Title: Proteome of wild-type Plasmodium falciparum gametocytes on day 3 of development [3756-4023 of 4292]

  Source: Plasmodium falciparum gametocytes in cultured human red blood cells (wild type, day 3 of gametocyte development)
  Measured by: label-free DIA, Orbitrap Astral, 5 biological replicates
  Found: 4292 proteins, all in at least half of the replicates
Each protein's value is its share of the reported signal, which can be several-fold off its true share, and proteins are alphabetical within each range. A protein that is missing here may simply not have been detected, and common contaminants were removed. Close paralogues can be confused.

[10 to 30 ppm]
PF3D7_0929300 (Uncharacterized protein) [Q8I2L7]; PF3D7_1300300 (Erythrocyte membrane protein 1, PfEMP1) [Q8IEU9].

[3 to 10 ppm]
CS (Chorismate synthase) [C6KT66]; DXR (1-deoxy-D-xylulose 5-phosphate reductoisomerase, apicoplastic) [Q8IKG4]; eIK1 (Eukaryotic translation initiation factor 2-alpha kinase 1) [Q8IL26]; FD (Ferredoxin, apicoplast) [Q8IED5]; lipA (Lipoyl synthase, apicoplast) [Q8IDQ0]; PF11_0240 (Dynein heavy chain-like protein 2) [Q8IID4]; PF11_0455 (Coiled-coil domain-containing protein PF3D7_1144200) [Q8IHS4]; PF3D7_0105100 (CHCH domain-containing protein) [Q8I290].
PF3D7_0107900 (S1 motif domain-containing protein) [Q8I262]; PF3D7_0108600 (J domain-containing protein) [Q8I256]; PF3D7_0109500 (N-acetyltransferase, GNAT family, putative) [Q8I249]; PF3D7_0109700 (rRNA biogenesis protein RRP36) [Q8I247]; PF3D7_0111600 (Uncharacterized protein) [Q8I230]; PF3D7_0112900 (Uncharacterized protein) [Q9U0N2]; PF3D7_0113400 (Uncharacterized protein) [Q9U0M7]; PF3D7_0203100 (Protein kinase, putative) [O96134].
PF3D7_0203600 (Uncharacterized protein) [O96137]; PF3D7_0211400 (Beta-ketoacyl-ACP synthase III) [Q7KWI9]; PF3D7_0214200 (Ribosomal protein L13, mitochondrial) [O96222]; PF3D7_0215300 (Acyl-CoA synthetase) [O96232]; PF3D7_0216200 (DNA/RNA-binding protein Alba-like domain-containing protein) [O96240]; PF3D7_0218300 (rRNA methyltransferase 1, mitochondrial) [O96263]; PF3D7_0219500 (Pseudouridine synthase, putative) [O96270]; PF3D7_0219800 (Plasmodium RESA N-terminal domain-containing protein) [O96273].
PF3D7_0220500 (Uncharacterized protein) [Q7KWI6]; PF3D7_0302600 (ABC transporter B family member 4, putative) [O77308]; PF3D7_0303900 (Phosphatidylethanolamine-binding protein, putative) [Q9NLB9]; PF3D7_0304300 (Uncharacterized protein) [O97230]; PF3D7_0305800 (P-loop containing nucleoside triphosphate hydrolase, putative) [O97242]; PF3D7_0310200 (Phd finger protein, putative) [O77336]; PF3D7_0312300 (26S proteasome regulatory subunit RPN12, putative) [O77345]; PF3D7_0319300 (Ubiquitin-conjugating enzyme E2, putative) [O77397].
PF3D7_0319800 (Uncharacterized protein) [O97280]; PF3D7_0320600 (Uncharacterized protein) [Q9NFA1]; PF3D7_0403500 (ubiquitinyl hydrolase 1) [Q8I1Z5]; PF3D7_0403600 (Uncharacterized protein) [C0H488]; PF3D7_0408000 (Uncharacterized protein) [Q9U0K6]; PF3D7_0408300 (Zinc finger Ran-binding domain-containing protein 2) [Q9U0K3]; PF3D7_0410000 (Erythrocyte vesicle protein 1) [Q9U0I6]; PF3D7_0412100 (Ribosomal protein S12, mitochondrial) [Q9U0G9].
PF3D7_0414100 (Uncharacterized protein) [Q8I1U6]; PF3D7_0414700 (GTP-binding protein, putative) [Q8I1U1]; PF3D7_0416100 (Glutamyl-tRNA(Gln) amidotransferase subunit A) [Q8I1S6]; PF3D7_0423300 (Uncharacterized protein) [Q8IFN3]; PF3D7_0424900 (Plasmodium RESA N-terminal domain-containing protein) [Q8IFL7]; PF3D7_0425500 (Stevor) [Q8IFL0]; PF3D7_0501400 (Interspersed repeat antigen) [Q8I486]; PF3D7_0503100 (4-diphosphocytidyl-2-C-methyl-D-erythritol kinase, putative) [Q8I470].
PF3D7_0504200 (ATP-dependent RNA helicase) [Q8I459]; PF3D7_0504700 (Centrosomal protein CEP120, putative) [Q8I455]; PF3D7_0511100 (Uncharacterized protein) [Q8I3Z4]; PF3D7_0511300 (MORN repeat protein, putative) [Q8I3Z3]; PF3D7_0511600 (Apical rhoptry neck protein) [Q8I3Z0]; PF3D7_0511900 (Uncharacterized protein) [Q8I3Y7]; PF3D7_0513000 (Uncharacterized protein) [Q8I3X7]; PF3D7_0516300 (tRNA pseudouridine synthase, putative) [Q8I3U5].
PF3D7_0521900 (Uncharacterized protein) [Q8I3P4]; PF3D7_0526600 (Uncharacterized protein) [Q8I3J9]; PF3D7_0529100 (Thioredoxin-like protein, putative) [Q8I3H6]; PF3D7_0531300 (Uncharacterized protein) [Q8I3F5]; PF3D7_0601200 (Pfmc-2TM Maurer's cleft two transmembrane protein) [C6KSL5]; PF3D7_0602300 (Liver merozoite formation protein, putative) [C6KSM3]; PF3D7_0603800 (Centrosomal protein CEP76, putative) [C6KSN6]; PF3D7_0604400 (Uncharacterized protein) [C6KSP2].
PF3D7_0606300 (Uncharacterized protein) [C6KSR1]; PF3D7_0608300 (Heptatricopeptide repeat-containing protein, putative) [C6KST1]; PF3D7_0612400 (Uncharacterized protein) [C0H4H4]; PF3D7_0612600 (Cytoplasmic tRNA 2-thiolation protein 1) [C6KSW9]; PF3D7_0621000 (RNA polymerase sigma-70 region 3 domain-containing protein) [C6KT48]; PF3D7_0621400 (Inner membrane complex protein 1j, putative) [C6KT52]; PF3D7_0622900 (AP2 domain transcription factor AP2Tel) [C6KT65]; PF3D7_0624300 (CPW-WPC family protein) [C6KT79].
PF3D7_0628800 (Glutamyl-tRNA(Gln) amidotransferase subunit B) [C6KTC3]; PF3D7_0705200 (Uncharacterized protein) [Q8IC18]; PF3D7_0715000 (4-nitrophenylphosphatase) [Q8IBV0]; PF3D7_0716700 (Uncharacterized protein) [Q8IBT3]; PF3D7_0720600 (BIR protein) [Q8IBP6]; PF3D7_0720900 (Tetratricopeptide repeat protein, putative) [A0A143ZWF7]; PF3D7_0721200 (Uncharacterized protein) [Q8IBN9]; PF3D7_0722000 (RanBP2-type domain-containing protein) [Q8IBN2].
PF3D7_0722300 (Ubiquitin carboxyl-terminal hydrolase, putative) [Q8IBN0]; PF3D7_0723300 (Uncharacterized protein) [Q8IBM0]; PF3D7_0723700 (Metallo-hydrolase/oxidoreductase, putative) [Q8IBL6]; PF3D7_0727300 (DNA (Cytosine-5)-methyltransferase) [Q8IBI4]; PF3D7_0727600 (Uncharacterized protein) [A0A146M1S3]; PF3D7_0728100 (Anaphase-promoting complex subunit 1, putative) [Q8IBH6]; PF3D7_0729300 (60S ribosomal export protein NMD3, putative) [Q8IBG6]; PF3D7_0729700 (Uncharacterized protein) [Q8IBG3].
PF3D7_0807000 (YEATS domain-containing protein, putative) [C0H4S5]; PF3D7_0807400 (Coenzyme Q-binding protein COQ10 homolog, mitochondrial) [C0H4S7]; PF3D7_0809200 (histone acetyltransferase) [Q8IAS8]; PF3D7_0810400 (Aquaporin, putative) [C0H4T7]; PF3D7_0813600 (Translation initiation factor SUI1, putative) [Q8IAX2]; PF3D7_0813700 (ABC transporter F family member 1) [Q8IAX3]; PF3D7_0814400 (Phospholipase DDHD1, putative) [Q8IAY0]; PF3D7_0818100 (Zinc finger protein, putative) [Q8IB16].
PF3D7_0818500 (Zinc finger protein, putative) [Q8IB20]; PF3D7_0819300 (Uncharacterized protein) [C0H4V9]; PF3D7_0820100 (RNA-binding protein, putative) [C0H4W4]; PF3D7_0824000 (Uncharacterized protein) [Q8IB74]; PF3D7_0825200 (Translation initiation factor IF-3) [Q8IB86]; PF3D7_0826000 (Uncharacterized protein) [Q8IB93]; PF3D7_0826200 (Alpha/beta hydrolase, putative) [Q8IB95]; PF3D7_0827600 (S1 motif domain-containing protein) [Q8IBA8].
PF3D7_0830800 (Surface-associated interspersed protein 8.2 (SURFIN 8.2)) [Q8IBD4]; PF3D7_0831500 (Plasmodium RESA N-terminal domain-containing protein) [A0A143ZW02]; PF3D7_0832600 (Stevor) [A0A143ZW11]; PF3D7_0906890 (Uncharacterized protein) [A0A146M145]; PF3D7_0909100 (Uncharacterized protein) [C0H528]; PF3D7_0909300 (Apoptosis-related protein) [Q8I359]; PF3D7_0913100 (Heptatricopeptide repeat-containing protein, putative) [Q8I321]; PF3D7_0913500 (Protease, putative) [Q8I317].
PF3D7_0915500 (Uncharacterized protein) [Q8I2Z7]; PF3D7_0915900 (Uncharacterized protein) [Q8I2Z3]; PF3D7_0916900 (Zinc finger protein, putative) [Q8I2Y4]; PF3D7_0917300 (Uncharacterized protein) [Q8I2Y0]; PF3D7_0920600 (Heptatricopeptide repeat-containing protein) [Q8I2U7]; PF3D7_0921500 (Uncharacterized protein) [Q8I2T8]; PF3D7_0925400 (Serine/threonine-protein phosphatase) [Q8I2Q4]; PF3D7_0926800 (Coiled-coil domain-containing protein 52) [Q8I2P1].
PF3D7_0930100 (Heptatricopeptide repeat-containing protein, putative) [C0H575]; PF3D7_0931300 (Uncharacterized protein) [Q8I2K2]; PF3D7_0933400 (Uncharacterized protein) [C0H588]; PF3D7_0934000 (histidine--tRNA ligase) [Q8I2H8]; PF3D7_0936400 (Ring-exported protein 4) [Q8I2F6]; PF3D7_0937000 (Plasmodium RESA N-terminal domain-containing protein) [C0H593]; PF3D7_1006400 (Heptatricopeptide repeat-containing protein, putative) [Q8IJX7]; PF3D7_1010100 (PI31 domain-containing protein, putative) [Q8IJU4].
PF3D7_1011100 (Uncharacterized protein) [Q8IJT4]; PF3D7_1012000 (RING zinc finger protein, putative) [Q8IJS5]; PF3D7_1015500 (Nucleotidyltransferase, putative) [Q8IJP0]; PF3D7_1016700 (Plasmodium RESA N-terminal domain-containing protein) [Q8IJN1]; PF3D7_1019300 (Zinc finger protein, putative) [A0A144A1F0]; PF3D7_1020100 (Dynein light chain roadblock) [C6S3D2]; PF3D7_1020400 (rRNA (Cytosine-C(5))-methyltransferase, putative) [Q8IJJ8]; PF3D7_1025400 (Uncharacterized protein) [Q8IJF0].
PF3D7_1029900 (Origin recognition complex subunit 3) [Q8IJA6]; PF3D7_1031400.1 (OTU-like cysteine protease) [A0A143ZXT6]; PF3D7_1031900 (GPI transamidase component GPI16) [C6S3D9]; PF3D7_1032000 (Ribosome maturation factor RimM, putative) [Q8IJ86]; PF3D7_1037400 (RING-type E3 ubiquitin transferase) [Q8IJ33]; PF3D7_1038100 (GDP dissociation inhibitor, putative) [Q8IJ27]; PF3D7_1102400 (Phosphopantothenate--cysteine ligase, putative) [Q8IIX6]; PF3D7_1102900 (Plasmodium RESA N-terminal domain-containing protein) [Q8IIX2].
PF3D7_1104700.2 (DNA-directed RNA polymerase III subunit RPC8, putative) [A0A143ZZY9]; PF3D7_1106600 (DEAD/DEAH box helicase, putative) [Q8IIT7]; PF3D7_1106900 (Uncharacterized protein) [Q8IIT4]; PF3D7_1108300 (4a-hydroxytetrahydrobiopterin dehydratase) [C6S3E6]; PF3D7_1112600 (ATPase, putative) [Q8IIN7]; PF3D7_1112900 (Uncharacterized protein) [A0A143ZZU6]; PF3D7_1114800 (Glycerol-3-phosphate dehydrogenase [NAD(+)]) [Q8IIL4]; PF3D7_1115900 (Palmitoyltransferase) [Q8IIK6].
PF3D7_1116900 (Uncharacterized protein) [A0A144A0T9]; PF3D7_1117000 (Major facilitator superfamily domain-containing protein) [Q8IIJ7]; PF3D7_1118900 (Uncharacterized protein) [Q8IIH8]; PF3D7_1119100 (tRNA (guanine(9)-N(1))-methyltransferase) [Q8IIH6]; PF3D7_1122000 (Uncharacterized protein) [Q8IIE6]; PF3D7_1125700 (Kelch domain-containing protein, putative) [Q8IIA7]; PF3D7_1126100 (Autophagy-related protein 7, putative) [Q8IIA3]; PF3D7_1127900 (Uncharacterized protein) [Q8II84].
PF3D7_1128300 (ATP-dependent 6-phosphofructokinase) [Q8II80]; PF3D7_1130000 (Phosphoacetylglucosamine mutase, putative) [Q8II63]; PF3D7_1131300 (Uncharacterized protein) [Q8II51]; PF3D7_1137200 (Apical exonemal protein) [Q8IHZ3]; PF3D7_1140900 (Uncharacterized protein) [Q8IHV6]; PF3D7_1141000 (Uncharacterized protein) [Q8IHV5]; PF3D7_1141400 (Phosphatidylinositol N-acetylglucosaminyltransferase subunit H, putative) [Q8IHV1]; PF3D7_1142200 (Uncharacterized protein) [Q8IHU3].
PF3D7_1145500 (ABC transporter B family member 3, putative) [Q8IHR3]; PF3D7_1147500 (Protein farnesyltransferase subunit beta) [Q8IHP6]; PF3D7_1200610 (VAR2CSA uORF) [A0A144A041]; PF3D7_1200900 (Plasmodium RESA N-terminal domain-containing protein) [Q8I636]; PF3D7_1204100 (Uncharacterized protein) [Q8I605]; PF3D7_1204200 (Uncharacterized protein) [Q8I604]; PF3D7_1204500 (Uncharacterized protein) [Q8I600]; PF3D7_1206400 (Rhodanese like protein, putative) [Q8I5Y1].
PF3D7_1207400 (Uncharacterized protein) [Q8I5X1]; PF3D7_1210200 (Zinc finger protein, putative) [Q8I5U7]; PF3D7_1210300 (Proteasome assembly chaperone 4) [Q8I5U6]; PF3D7_1211000 (Kinesin-7, putative) [Q8I5U0]; PF3D7_1214600 (Adrenodoxin-type ferredoxin, putative) [Q8I5R0]; PF3D7_1215700 (Uncharacterized protein) [Q8I5Q0]; PF3D7_1219900 (Ribulose-phosphate 3-epimerase) [Q8I5L3]; PF3D7_1220500 (18S rRNA aminocarboxypropyltransferase) [Q8I5K8].
PF3D7_1222000 (3'-phosphate/5'-hydroxy nucleic acid ligase) [Q8I5J3]; PF3D7_1222500 (Diphthine--ammonia ligase) [Q8I5J0]; PF3D7_1224200 (BRO1 domain-containing protein, putative) [Q8I5H5]; PF3D7_1228500 (RNA pseudouridylate synthase, putative) [Q8I5D3]; PF3D7_1230300 (Subpellicular microtubule protein 2, putative) [Q8I5B7]; PF3D7_1230600 (Sun-family protein, putative) [Q8I5B4]; PF3D7_1232000 (Phenylalanine--tRNA ligase) [Q8I5A1]; PF3D7_1232300 (Cytochrome b5, putative) [Q8I599].
PF3D7_1235000 (PIH1 domain-containing protein, putative) [Q8I572]; PF3D7_1242100 (Uncharacterized protein) [Q8I508]; PF3D7_1248100 (tRNA N(3)-methylcytidine methyltransferase) [Q8I4V3]; PF3D7_1249700 (Uncharacterized protein) [A0A144A118]; PF3D7_1252800 (Plasmodium RESA N-terminal domain-containing protein) [Q8I4Q8]; PF3D7_1306000 (Uncharacterized protein) [Q8IEQ5]; PF3D7_1309900 (Uncharacterized protein) [Q8IEL6]; PF3D7_1312000 (Malonyl CoA-acyl carrier protein transacylase) [Q8I6Z9].
PF3D7_1313000 (Ubiquitin-like protein nedd8 homologue, putative) [Q8IEI4]; PF3D7_1313200 (Methionyl-tRNA formyltransferase, putative) [Q8IEI1]; PF3D7_1313500 (Uncharacterized protein) [Q8IEH8]; PF3D7_1313700 (Maf-like protein, putative) [Q8IEH6]; PF3D7_1318700 (Uncharacterized protein) [Q8IEC9]; PF3D7_1319500 (Uncharacterized protein) [Q8IEC1]; PF3D7_1319700 (Protein phosphatase PP2A regulatory subunit A, putative) [Q8IEB9]; PF3D7_1319900 (Uncharacterized protein) [Q8IEB7].
PF3D7_1325900 (Uncharacterized protein) [A0A5K1K8R5]; PF3D7_1330100 (Uncharacterized protein) [A0A5K1K9F1]; PF3D7_1337700 (Phosphoinositide-binding protein PH2) [Q8IDV6]; PF3D7_1340100 (Ribosomal RNA-processing protein 42) [A0A5K1K8M9]; PF3D7_1340500 (DIX domain-containing protein) [A0A5K1K8Z6]; PF3D7_1342900 (AP2 domain transcription factor, putative) [C0H5G5]; PF3D7_1343600 (UDP-N-acetylglucosamine diphosphorylase) [Q8IDQ3]; PF3D7_1344500 (U6 snRNA phosphodiesterase 1) [A0A5K1K8P1].
PF3D7_1350700 (N6-adenine-specific methylase, putative) [A0A5K1K930]; PF3D7_1356500 (Uncharacterized protein) [Q8IDD7]; PF3D7_1359800 (ADP-ribosylation factor, putative) [Q8IDA7]; PF3D7_1363000 (Uncharacterized protein) [A0A5K1K998]; PF3D7_1363500 (CCR4 domain-containing protein 2, putative) [A0A5K1K929]; PF3D7_1363800 (Nuclear fusion protein, putative) [A0A5K1K926]; PF3D7_1365300 (Uncharacterized protein) [A0A5K1K935]; PF3D7_1367900 (Uncharacterized protein) [C0H5L1].
PF3D7_1369100 (Uncharacterized protein) [A0A5K1K9B9]; PF3D7_1403200 (Uncharacterized protein) [C6S3H3]; PF3D7_1404200 (Uncharacterized protein) [Q8IM52]; PF3D7_1405500 (COBW domain-containing protein 1, putative) [Q8IM39]; PF3D7_1406300 (Glycerophosphodiester phosphodiesterase) [Q8IM31]; PF3D7_1406500 (WD repeat-containing protein 65, putative) [Q8IM29]; PF3D7_1408900 (tRNA-dihydrouridine synthase) [Q8IM07]; PF3D7_1413000 (Myb-like domain-containing protein) [Q8ILW4].
PF3D7_1413700 (Uncharacterized protein) [Q8ILV8]; PF3D7_1415600 (Uncharacterized protein) [Q8ILU0]; PF3D7_1418200 (Uncharacterized protein) [Q8ILR4]; PF3D7_1418300 (Calmodulin, putative) [Q8ILR3]; PF3D7_1422600 (Uncharacterized protein) [Q8ILM7]; PF3D7_1423500 (Uncharacterized protein) [Q8ILL7]; PF3D7_1426600 (Uncharacterized protein) [Q8ILJ8]; PF3D7_1427000 (Trigger factor C-terminal domain-containing protein) [Q8ILJ4].
PF3D7_1429400 (rRNA (Adenosine-2'-O-)-methyltransferase, putative) [Q8ILH0]; PF3D7_1430000 (Ion transport domain-containing protein) [Q8ILG4]; PF3D7_1431400 (Surface-related antigen SRA) [Q8ILF1]; PF3D7_1432400 (Leucine-rich repeat protein) [Q8ILD9]; PF3D7_1435900 (Ubiquinol-cytochrome c chaperone domain-containing protein) [Q8ILA5]; PF3D7_1441000 (Cytoplasmic tRNA 2-thiolation protein 2, putative) [Q8IL60]; PF3D7_1444200 (Calmodulin) [Q8IL29]; PF3D7_1444700 (Shikimate dehydrogenase, putative) [Q8IL25].
PF3D7_1448800 (Appr-1-p processing domain protein) [Q8IKY5]; PF3D7_1449400 (Crossover junction endonuclease MUS81) [Q8IKY1]; PF3D7_1451600 (LCCL domain-containing protein) [Q8IKW0]; PF3D7_1458200 (Uncharacterized protein) [Q8IKP9]; PF3D7_1462600 (Uncharacterized protein) [Q8IKK8]; PF3D7_1464100 (Uncharacterized protein) [Q8IKJ6]; PF3D7_1465300 (ribonuclease Z) [Q8IKI5]; PF3D7_1470100 (Uncharacterized protein) [Q8IKD7].
PF3D7_1475000 (Mediator of RNA polymerase II transcription subunit 31) [Q8IK88]; PF3D7_1475800 (Uncharacterized protein) [A0A144A7A0]; PF3D7_1476800 (Lysophospholipase, putative) [Q8IK68]; PF3D7_1477100 (Uncharacterized protein) [A0A144A4N4]; PF3D7_1478800 (Fam-b protein) [Q8IK47]; PFS230P (Male gametocyte surface protein P230p) [O96175]; rpl16 (Apicoplast ribosomal protein L16) [Q25810]; rpoC1 (DNA-directed RNA polymerase subunit beta') [P21422].
SufB (Iron-sulfur cluster assembly protein SufB) [Q25799]; VPS60 (Putative vacuolar protein sorting-associated protein 60) [Q8IL52].